== phosphoenolpyruvate carboxylase (LOC123399942) in Hordeum vulgare ==

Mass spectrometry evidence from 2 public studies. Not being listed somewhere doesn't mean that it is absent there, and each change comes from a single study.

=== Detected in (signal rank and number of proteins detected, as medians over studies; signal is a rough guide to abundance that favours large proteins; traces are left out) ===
- root tip [rank 140 of 3900 (1 study)]

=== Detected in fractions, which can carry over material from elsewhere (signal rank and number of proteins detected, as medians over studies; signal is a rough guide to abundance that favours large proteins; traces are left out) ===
- fermented brewer's spent grain extract, acid-precipitated protein product (Rhizopus arrhizus with Hordeum vulgare) [rank 17 of 140 (1 study)]
- root tip, chromosome-depleted fraction [rank 160 of 4200 (1 study)]
- root tip, chromosomes [rank 190 of 3400 (1 study)]